**Mrps18b Small ribosomal subunit protein mS40 in Mus musculus**

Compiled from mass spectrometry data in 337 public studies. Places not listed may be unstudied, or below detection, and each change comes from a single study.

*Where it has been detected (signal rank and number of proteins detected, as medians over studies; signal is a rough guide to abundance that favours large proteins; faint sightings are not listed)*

- KP-1 cells; #1100 of 3600 (1 study)
- Pfa1 embryonic fibroblasts; #900 of 1900 (1 study)
- blood myeloid cells; #1600 of 6000 (1 study)
- liver-recruited macrophages; #1400 of 4600 (1 study)
- small cell lung cancer cells; #1600 of 5700 (1 study)
- mIMCD-3 cells; #1500 of 5100 (2 studies, 1100 to 1900)
- Neuro-2a cells; #1600 of 5200 (4 studies, 1100 to 2400)
- colon epithelial cells; #1800 of 5800 (4 studies, 1600 to 3800)
- primary hepatocytes; #1600 of 4900 (2 studies, 1000 to 2200)
- intestinal epithelial cells; #2000 of 7300 (1 study)
- BV-2 cells; #1900 of 6200 (3 studies, 1200 to 2500)
- cardiomyocytes; #1900 of 5800 (2 studies, 1500 to 2300)
- hepatocytes; #1500 of 3900 (3 studies, 1100 to 1700)
- pancreatic cancer cells; #2100 of 7100 (1 study)
- kidney medullary cells; #1700 of 4200 (1 study)
- intestinal crypts; #1700 of 4100 (1 study)
- primary myoblasts; #1900 of 5000 (2 studies, 1600 to 2200)
- left ventricle; #1900 of 4900 (4 studies, 1700 to 2600)
- mini-oocytes; #2200 of 6000 (1 study)
- right ventricle; #2000 of 4900 (3 studies, 1600 to 2200)
- quadriceps muscle; #1900 of 4200 (2 studies, 1500 to 2200)
- heart; #2000 of 4700 (17 studies, middle half 1800 to 2400)
- J774A.1 cells; #2200 of 5900 (1 study)
- brown adipose tissue; #2000 of 4600 (9 studies, middle half 1700 to 2500)
- kidney tubules; #2300 of 6100 (2 studies, 2000 to 2500)
- Hepa 1-6 cells; #2300 of 6100 (2 studies, 1300 to 3300)
- immortalized bone marrow-derived macrophages; #1900 of 4400 (5 studies, 1400 to 3100)
- Pfa1 cells; #1900 of 4100 (1 study)
- E0771 cells; #2300 of 6000 (1 study)
- skeletal muscle fibers; #1300 of 1800 (1 study)
- neural stem cells; #2000 of 4000 (3 studies, 1000 to 2800)
- embryonic fibroblasts; #2500 of 6400 (15 studies, middle half 2200 to 2800)
- intestine; #2800 of 7800 (2 studies, 2700 to 2900)
- dentate gyrus; #2200 of 4700 (1 study)
- spinal cord stem cell cultures; #2800 of 7700 (1 study)
- KPK cells; #1900 of 3700 (1 study)
- iKras PDAC cells; #2300 of 5100 (1 study)
- C2C12 myotubes; #2300 of 5300 (2 studies, 1400 to 3300)
- glomerulus; #2600 of 6200 (2 studies, 2400 to 2700)
- left atrium; #2400 of 5300 (2 studies, 2100 to 2600)
- activated splenocytes; #2300 of 5000 (1 study)
- right atrium; #2400 of 5500 (2 studies, 2000 to 2900)
- soleus muscle; #2300 of 4900 (4 studies, 1900 to 2900)
- intestinal organoids; #2400 of 5300 (2 studies, 1700 to 3100)
- osteoclasts; #2000 of 3500 (1 study)
- thymus; #2500 of 5800 (2 studies, 2100 to 2900)
- embryonic stem cells; #2500 of 5500 (18 studies, middle half 2300 to 2900)
- blood progenitor cells; #3000 of 8300 (1 study)
- Ba/F3 cells; #2500 of 5700 (1 study)
- heart left ventricle; #2300 of 4600 (2 studies, 1500 to 3000)
- pancreatic cancer organoids; #2400 of 5100 (1 study)
- calvarial osteoblasts; #2500 of 4800 (1 study)
- small intestine epithelium; #2300 of 4200 (2 studies)
- CD4+ T cells; #3000 of 7100 (6 studies, 2400 to 4900)
- cortical neurons; #2800 of 6000 (3 studies, 2200 to 5100)
- colon epithelium (Mus musculus with Citrobacter rodentium); #2900 of 6300 (1 study)
- astrocytes; #3000 of 6800 (2 studies, 2700 to 3400)
- gastrocnemius muscle; #2300 of 3800 (4 studies, 1900 to 2700)
- CGR8 cells; #2900 of 6000 (1 study)
- hippocampal neurons; #3300 of 8000 (1 study)
- liver; #2800 of 5500 (50 studies, middle half 2300 to 3200)
- RAW264.7 cells; #2700 of 5300 (3 studies, 2300 to 3000)
- CD8+ T cells; #3000 of 6600 (11 studies, middle half 2600 to 3200)
- gastric epithelial cells; #2500 of 4400 (1 study)
- kidney; #2900 of 5700 (15 studies, middle half 2500 to 3300)
- cytotoxic T cells; #3100 of 6600 (5 studies, 2700 to 3800)
- small intestine; #3200 of 6900 (1 study)
- reprogrammed hepatocytes; #2400 of 3800 (1 study)
- cardiac outflow tract; #3100 of 6200 (1 study)
- muscle stem cells; #3200 of 6900 (1 study)
- skeletal muscle; #2400 of 3800 (7 studies, 280 to 4100)
- AML12 cells; #3000 of 5800 (2 studies, 2100 to 3900)
- NIH-3T3 cells; #3100 of 6200 (2 studies, 3000 to 3200)
- IMG microglial cells; #3500 of 7700 (2 studies, 3200 to 3800)
- Y1 cells; #2300 of 3400 (1 study)
- hepatoma cells; #3700 of 8600 (1 study)
- retinal progenitor cells; #2800 of 4700 (1 study)
- hypothalamus; #3100 of 6200 (4 studies, 1800 to 4900)
- GT1-7 cells; #2600 of 4200 (1 study)
- epididymal white adipose tissue; #3200 of 6200 (3 studies, 2600 to 4900)
- brain endothelial cells; #2700 of 4300 (1 study)
- blastocyst; #2900 of 5100 (2 studies)
- macrophages; #3000 of 5500 (2 studies, 2900 to 3200)
- bEnd.3 cells; #3000 of 5300 (2 studies, 2700 to 3300)
- Th2 cells; #3500 of 7200 (2 studies, 3100 to 3900)
- T-cell blasts; #2600 of 4100 (1 study)
- somites; #3600 of 7500 (1 study)
- gonadal white adipocytes; #3600 of 7600 (1 study)
- anterior presomitic mesoderm; #3600 of 7500 (1 study)
- cecum; #2700 of 4200 (1 study)
- T cells; #3500 of 6800 (2 studies, 3300 to 3600)
- CLU177 cells; #2700 of 4100 (1 study)
- pluripotent stem cells; #3600 of 7000 (1 study)
- lymph node T cells; #3600 of 7000 (1 study)
- pancreas; #3700 of 7400 (2 studies, 2800 to 4600)
- round spermatids; #3600 of 7000 (1 study)
- spleen; #3700 of 7500 (7 studies, 2400 to 5100)
- embryo; #3300 of 5700 (1 study)
- marginal zone B cells; #3100 of 4900 (1 study)
- splenic marginal zone B cells; #3100 of 4900 (1 study)
- cancer-associated fibroblasts; #3300 of 5500 (1 study)
- N9 microglia; #3500 of 6300 (1 study)
- subcutaneous adipose tissue; #4100 of 8700 (1 study)
- primary neurons; #4200 of 9200 (1 study)
- preMegE bone marrow progenitors; #2900 of 4200 (1 study)
- head; #3400 of 5800 (1 study)
- colon (Mus musculus with Citrobacter rodentium); #3100 of 4700 (1 study)
- gastruloids; #3200 of 5000 (1 study)
- brain; #3800 of 6800 (10 studies, middle half 3100 to 5200)
- LM3 cells; #3500 of 5800 (1 study)
- pancreatic epithelial cells; #3400 of 5400 (1 study)
- Hoxb8 progenitor cells; #3200 of 4800 (1 study)
- ovary; #4100 of 7900 (1 study)
- lung tumor; #3400 of 5500 (1 study)
- hematopoietic progenitor cells; #3800 of 6600 (1 study)
- stomach; #4200 of 8000 (2 studies, 3500 to 4800)
- preCFU-E bone marrow progenitors; #3100 of 4400 (1 study)
- BMA3.1A7 cells; #3500 of 5500 (1 study)
- MEF cells; #3400 of 5100 (1 study)
- cerebral cortex; #3900 of 6800 (5 studies, 3100 to 4500)
- subcutaneous white adipose tissue; #3900 of 6900 (2 studies, 3200 to 4700)
- posterior presomitic mesoderm; #4100 of 7400 (1 study)
- embryonic cerebral cortex; #3500 of 5300 (1 study)
- activated B cells; #4200 of 7800 (2 studies, 3900 to 4600)
- hippocampus; #4000 of 6900 (8 studies, middle half 3400 to 4600)
- skin fibroblasts; #3500 of 5400 (1 study)
- activated CD4+ T cells; #3300 of 4800 (1 study)
- AML cells; #3600 of 5600 (1 study)
- retina; #3800 of 6100 (2 studies, 3100 to 4500)
- visceral adipose tissue; #4600 of 8700 (1 study)
- striatum; #4000 of 6600 (2 studies, 2700 to 5300)
- MIN6 cells; #4500 of 8300 (1 study)
- ML-1 cells; #4200 of 7000 (1 study)
- fibroblasts; #4000 of 6400 (2 studies, 3100 to 4800)
- cultured microglia; #4200 of 7000 (1 study)
- spinal cord neural stem cells; #3700 of 5400 (1 study)
- adipose tissue; #4100 of 6500 (1 study)
- colon; #4800 of 8800 (3 studies, 3300 to 4900)
- MutuDC cells; #4200 of 6400 (1 study)
- spermatocytes; #4300 of 7000 (1 study)
- mast cells; #4200 of 6600 (1 study)
- γδT17 cells; #4100 of 6100 (1 study)
- dorsal root ganglion; #5000 of 8800 (2 studies, 4800 to 5200)
- lung; #4500 of 7100 (4 studies, 2000 to 5700)
- diaphragm; #4200 of 6100 (1 study)
- prefrontal cortex; #4300 of 6400 (1 study)
- NSC-34 cells; #4400 of 6300 (1 study)
- bone marrow inflammatory monocytes; #4500 of 6700 (1 study)
- testis; #5100 of 8400 (3 studies, 5000 to 5900)
- bone marrow-derived macrophages; #4500 of 6500 (3 studies, 2300 to 4800)
- B cells; #4700 of 6800 (2 studies, 4200 to 5200)
- thalamus; #5400 of 8800 (1 study)
- lung fibroblasts; #4900 of 7100 (1 study)
- spermatogonia; #5100 of 7300 (1 study)
- glomeruli; #6300 of 9700 (1 study)

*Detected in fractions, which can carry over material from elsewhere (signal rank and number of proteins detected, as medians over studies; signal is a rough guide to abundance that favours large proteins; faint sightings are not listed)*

- brown adipocytes, mitochondria; #890 of 3200 (1 study)
- small intestinal epithelial cells, membranes; #1200 of 6400 (1 study)
- T-cell blasts, exosomes; #970 of 3500 (1 study)
- bone marrow, membranes; #1800 of 8500 (1 study)
- cortical neuron soma, soma; #1500 of 5800 (1 study)
- mesothelial cells, membranes; #1600 of 6000 (1 study)
- kidney, nuclear extract; #1800 of 7200 (1 study)
- embryonic stem cells, nucleus; #2000 of 6700 (1 study)

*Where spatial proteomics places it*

- mitochondrion; liver, E14TG2a cells

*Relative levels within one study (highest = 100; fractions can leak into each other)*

- kidney 100, lung 64, thymus 54, spleen 40
- BV-2 cells 100, cultured microglia 15, microglia 12
- fractions of 4T1 cells: motile vesicles 100, blebbisomes 65, 2800 g pellet 20, large extracellular vesicles 6

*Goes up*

- 8-cell embryo vs 4-cell embryo, in mouse oocytes and preimplantation embryos: 1.9-fold (n=3)
- LPS + IL-4 stimulation vs naive, in primary B cells from mouse lymph nodes, activated in culture: 2.9-fold (n=3)
- activated vs naive, in primary B cells from mouse lymph nodes: 2.1-fold (n=3)
- LPS and IL-4 (24 h) vs naive, in CD19+ B cells sorted from lymph nodes of adult C57BL/6 mice: 1.9-fold (n=3)
- anti-CD40 (40 h) vs naive, in B cells purified from lymph nodes of adult C57BL/6 mice: 1.5-fold (n=3)
- anti-CD40 + IL-4 (40 h) vs naive, in B cells purified from lymph nodes of adult C57BL/6 mice: 2.3-fold (n=3)
- anti-IgM (40 h) vs naive, in B cells purified from lymph nodes of adult C57BL/6 mice: 2.1-fold (n=3)
- anti-IgM + anti-CD40 (40 h) vs naive, in B cells purified from lymph nodes of adult C57BL/6 mice: 2.3-fold (n=3); this study has 2 more such comparisons
- 12 weeks high-fat diet vs chow diet, in wild type, in brown adipose tissue of mice: 3-fold (n=4)
- CD3/CD28 activation for 48 h vs non-stimulated, empty vector, in primary CD4+ T cells from mice transduced with an empty vector: 1.9-fold (n=4)
- CD3/CD28 stimulation for 48 h vs not stimulated, Foxk1 knockout, in CD8+ T cells from wild-type mice: 1.6-fold (n=4)
- DSS colitis day 80 vs healthy, in decellularized extracellular matrix of colon from mice: 2.1-fold (n=5)
- CYLD-deficient vs wild-type, day 3 of reprogramming, in mouse embryonic fibroblasts and early iPSC colonies during reprogramming with Yamanaka factors: 1.8-fold (n=3)
- CYLD-deficient vs wild-type, day 4 of reprogramming, in mouse embryonic fibroblasts and early iPSC colonies during reprogramming with Yamanaka factors: 1.8-fold (n=3)
- Yamanaka factor induction (i4F-NES) vs control, in cortex of E15.5 mouse embryos: 1.6-fold (n=4)
- Lonp1 siRNA knockdown (48 h) vs non-targeting siRNA, in immortalized mouse embryonic fibroblasts: quantified only in LONP1 KD (n=3)
- Clpp knockout plus Lonp1 knockdown vs control, in immortalized mouse embryonic fibroblasts: quantified only in CLPP KO + LONP1 KD (n=3)
- Lonp1 siRNA knockdown vs non-targeting siRNA, both in Clpp knockout cells, in immortalized mouse embryonic fibroblasts: quantified only in CLPP KO + LONP1 KD (n=3)
- COX10 knockout vs wild type, in gastrocnemius muscle of adult male mice: 2.4-fold (n=3)
- Mterf4 knockout vs control, in Percoll-purified mitochondria from hearts of mice: 2.6-fold (n=4)
- Lrpprc knockout vs control, in Percoll-purified mitochondria from hearts of mice: 1.9-fold (n=3)
- Lrpprc knockout vs control at 7 weeks of age, in Percoll-purified mitochondria from hearts of mice: 1.8-fold (n=4)
- liver-specific Lonp1 knockout vs wild type, in liver of mice: 4.1-fold (n=3)
- cold (5 °C) vs thermoneutral (30 °C), 3 weeks, in subcutaneous white adipose tissue of male C57BL/6J mice: 3-fold (n=5)

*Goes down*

- Usp30 knockout vs wild type, IL-2 maintained, in in vitro activated cytotoxic T lymphocytes from mouse, maintained in IL-2: 1.9-fold (n=4)
- Usp30 knockout vs wild type, both restimulated with anti-CD3 for 4.5 h, in in vitro activated cytotoxic T lymphocytes from mouse, maintained in IL-2: 1.9-fold (n=4)
- Usp30 knockout vs wild type, both restimulated with anti-CD3 for 4.5 h plus cycloheximide, in in vitro activated cytotoxic T lymphocytes from mouse, maintained in IL-2: 3.5-fold (n=4)
- cycloheximide vs none, during 4.5 h anti-CD3 restimulation, Usp30 knockout, in in vitro activated cytotoxic T lymphocytes from mouse, maintained in IL-2: 2-fold (n=4)
- 1.5 mM IMT (48 h) vs untreated control, in mouse embryonic fibroblasts: 1.8-fold (n=4)
- dTAG-V1 (24 h) vs DMSO, in ZFP143-FKBP knock-in E14 mouse embryonic stem cells: 1.7-fold (n=4)
- Ssbp1 knockout vs control, in ultrapure mitochondria isolated from hearts of 17-week-old mice: 1.5-fold (n=5)
- Twnk knockout vs control, in Percoll-purified mitochondria from hearts of mice: quantified only in Twnk control (n=3)
- day 4 neutrophils vs day 0 progenitors, control cells, in neutrophils differentiated from mouse Hoxb8 cells for 4 days vs mouse Hoxb8 cell-derived progenitors, before differentiation: 1.9-fold (n=3)
- CDAHFD vs regular chow, in liver of mice: 1.6-fold (n=6)
- IMT vs vehicle, both on a chow diet, in liver tissue of adult male C57BL/6N mice on a chow diet: 2.2-fold (n=3)
- IMT vs vehicle, both on a high-fat diet, in liver tissue of adult male C57BL/6N mice on a high-fat diet: 2.6-fold (n=3)
- IMT vs vehicle, both on a chow diet, in ultrapure mitochondria isolated from liver of adult male C57BL/6N mice on a chow diet: 3.4-fold (n=3)
- IMT vs vehicle, both on a high-fat diet, in ultrapure mitochondria isolated from liver of adult male C57BL/6N mice on a high-fat diet: 3.5-fold (n=3)
- Neisseria OMVs (50 µg/mL, 24 h) vs PBS, in mouse macrophages in culture: 1.7-fold (n=3)
- postnatal day 15 vs day 10, in oocytes isolated from mouse ovaries: 2-fold (n=6)
- CAG-TFAM overexpression vs control, in skeletal muscle of C57BL/6N mice: 5.1-fold (n=4)

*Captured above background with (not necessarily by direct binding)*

- Twinkle-APEX2 vs empty vector, in APEX2 proximity-labelling streptavidin pull-downs from mouse C2C12 myoblasts: quantified only in Twinkle-APEX2 (n=3)
- Twinkle-K320E-APEX2 vs empty vector, in APEX2 proximity-labelling streptavidin pull-downs from mouse C2C12 myoblasts: quantified only in K320E-APEX2 (n=3)
- HA ribosome pull-down vs control without HA, after transverse aortic constriction, in TRAP eluates from hearts of RiboTag mice: 2.1-fold (n=4)
- wild-type SFPQ pull-down vs empty vector, in co-immunoprecipitations from mouse N2A cells expressing HA-tagged human SFPQ variants or empty vector: 2.2-fold (n=4)
- altSFPQ pull-down vs empty vector, in co-immunoprecipitations from mouse N2A cells expressing HA-tagged human SFPQ variants or empty vector: 2.1-fold (n=4)
- wild-type SFPQ pull-down vs empty vector, both under oxidative stress, in co-immunoprecipitations from mouse N2A cells expressing HA-tagged human SFPQ variants or empty vector: 2.7-fold (n=4)
- altSFPQ pull-down vs empty vector, both under oxidative stress, in co-immunoprecipitations from mouse N2A cells expressing HA-tagged human SFPQ variants or empty vector: 2.4-fold (n=4)
- NLS-truncated SFPQ pull-down vs empty vector, both under oxidative stress, in co-immunoprecipitations from mouse N2A cells expressing HA-tagged human SFPQ variants or empty vector: 2.6-fold (n=4)

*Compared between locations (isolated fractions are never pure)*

- MoVes vs large EVs, in extracellular vesicles from mouse 4T1 breast cancer cells: 13-fold higher (n=3)
- kidney vs liver, ZT4, in Mus musculus nuclear extract: 1.7-fold higher (n=3)
- kidney vs liver, ZT7, in Mus musculus nuclear extract: 1.7-fold higher (n=3)
- lung vs kidney, in Mus musculus: 1.8-fold lower (n=3)
- lung vs liver, ZT7, in Mus musculus nuclear extract: 2.3-fold lower (n=3)
- lung vs liver, ZT10, in Mus musculus nuclear extract: 5.9-fold lower (n=3)
- right atrium vs right ventricle, in heart tissue of mice: 2.1-fold lower (n=3)
- exosomes vs parental cell lysate, in Mus musculus T-cell blasts: 12-fold higher (n=3)